== CASP8, Caspase-8, Sus scrofa [Q56VC3] ==

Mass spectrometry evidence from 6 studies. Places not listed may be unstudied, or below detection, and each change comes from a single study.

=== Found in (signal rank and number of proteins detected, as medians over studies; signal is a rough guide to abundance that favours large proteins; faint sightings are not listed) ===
- IPEC-J2 cells | no. 890 of 2000 (1 study)
- cecum | no. 1200 of 3500 (1 study)
- IPEC-J2 cells (Sus scrofa with Salmonella enterica) | no. 1100 of 2100 (1 study)
- pancreatic ductal organoids | no. 2400 of 8300 (1 study)
- proximal colon | no. 1600 of 3500 (1 study)
- distal colon | no. 1600 of 3200 (1 study)
- lung | no. 2400 of 6100 (1 study)
- stomach pylorus | no. 1700 of 3000 (1 study)
- stomach fundus | no. 1500 of 2400 (1 study)
- duodenum | no. 1900 of 3500 (1 study)
- peripheral blood mononuclear cells | no. 1700 of 2800 (1 study)
- anterior pituitary cells | no. 4300 of 6400 (1 study)